**Streptomyces coelicolor SCO3498 (Secreted protein)**

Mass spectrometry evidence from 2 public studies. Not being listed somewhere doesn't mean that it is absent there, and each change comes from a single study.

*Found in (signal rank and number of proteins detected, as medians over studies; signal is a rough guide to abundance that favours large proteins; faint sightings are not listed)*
cultured cells  #780 of 1900 (2 studies, 360 to 1200)

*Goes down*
strain 2H1I vs wild type [Streptomyces coelicolor colonies grown on SFM agar]: 1.6× (n=3)
strain 9H1B vs wild type [Streptomyces coelicolor colonies grown on SFM agar]: 1.9× (n=3)